Rattus norvegicus Vps72 – Vacuolar protein sorting-associated protein 72 homolog [B1WC45]

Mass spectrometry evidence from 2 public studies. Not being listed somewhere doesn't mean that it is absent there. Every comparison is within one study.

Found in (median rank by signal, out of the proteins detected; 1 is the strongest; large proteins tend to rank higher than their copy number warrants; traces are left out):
- heart primordium; #3900 of 7200 (1 study)
- primitive heart tube; #4500 of 7100 (1 study)
- INS-1E cells; #6700 of 10000 (1 study)

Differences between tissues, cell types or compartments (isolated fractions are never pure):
- Rattus norvegicus INS-1E cells | membrane fraction vs total lysate | 2.4x higher (n=3)